Homo sapiens PLAAT2 (Phospholipase A and acyltransferase 2)

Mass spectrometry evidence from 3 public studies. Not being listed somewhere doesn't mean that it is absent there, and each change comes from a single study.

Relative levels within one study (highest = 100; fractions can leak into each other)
• fractions of MDA-MB-231 cells: small extracellular vesicles 100, large extracellular vesicles 34, motile vesicles 9

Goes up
• human A549 lung epithelial cells carrying an ISG15-promoter Renilla reporter (AIR cells); IFN-beta deltaS13 10x vs mock: quantified only in dS13 IFNb 10x (n=3)

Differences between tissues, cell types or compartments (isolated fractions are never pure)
• extracellular vesicles from human MDA-MB-231 breast cancer cells; MoVes vs small EVs: 11-fold lower (n=3)

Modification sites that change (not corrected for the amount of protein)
• K91 GlyGly(K) remnant of ubiquitin and ISG15 conjugation (Q9NWW9): lipid droplets isolated from oleic acid-treated, Mycobacterium tuberculosis-infected human THP-1 macrophages; ISG15 knockdown vs control: 2.1-fold higher (n=3)